# uppS (Isoprenyl transferase) in Staphylococcus aureus [A0A0H2XGF2]

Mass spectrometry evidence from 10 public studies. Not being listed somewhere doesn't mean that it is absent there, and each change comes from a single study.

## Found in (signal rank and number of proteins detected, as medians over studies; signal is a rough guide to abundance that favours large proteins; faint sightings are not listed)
* cultured cells  no. 610 of 1400 (8 studies, middle half 550 to 670)

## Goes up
* 16 h vs 3 h of growth [secreted proteins from Staphylococcus aureus USA300 LAC cultures grown in TSB]: 1.7x (n=4)
* growth on bovine serum vs growth on BHI [Staphylococcus aureus JE2 (MRSA) cultures grown on agar]: 1.5x (n=5)

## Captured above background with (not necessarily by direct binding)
* PL11 probe enrichment vs DMSO [probe-labelled proteins enriched from live Staphylococcus aureus USA300 TnpdxS cells]: 9.9x (n=3)